# Bos taurus Thioredoxin-related transmembrane protein 2 (TMX2)

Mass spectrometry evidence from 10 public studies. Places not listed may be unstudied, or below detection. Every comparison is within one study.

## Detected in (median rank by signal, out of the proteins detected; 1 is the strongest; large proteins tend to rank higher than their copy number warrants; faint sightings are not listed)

embryo [#210 of 1700 (1 study)]
4-6 cell embryo [#230 of 1600 (1 study)]
8-12 cell embryo [#290 of 1600 (1 study)]
blastocyst [#560 of 2200 (2 studies, 470 to 640)]
soft palate epithelial cells (Bos taurus with Foot-and-mouth disease virus) [#1000 of 2400 (1 study)]
myoblasts [#1700 of 4800 (1 study)]
kidney [#2500 of 5200 (1 study)]
granulosa cells [#2400 of 4100 (1 study)]
testis [#2500 of 4400 (1 study)]
anterior pituitary [#2600 of 3800 (1 study)]

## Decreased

estrous cycle day 8-12 vs day 5-7, in corpus luteum of German Fleckvieh dairy cows: 1.6x (n=8)
blastocyst vs 8-12 cell stage, in pools of 4 in vivo-developed embryos from Holstein donor cows: 3.4x (n=4)